topA (DNA topoisomerase 1) in Methanococcus maripaludis [Q6LYN4]

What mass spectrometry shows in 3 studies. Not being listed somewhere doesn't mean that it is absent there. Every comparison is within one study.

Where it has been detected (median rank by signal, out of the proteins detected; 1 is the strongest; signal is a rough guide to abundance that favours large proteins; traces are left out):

• cultured cells: #480 of 730 (3 studies, 400 to 750)
• cultured cells (Methanococcus maripaludis with Desulfovibrio vulgaris): #2000 of 3000 (1 study)

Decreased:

• HR2 coculture sample 1000 vs ancestral coculture, in syntrophic coculture of Methanococcus maripaludis and Desulfovibrio vulgaris: 2.1× (n=5)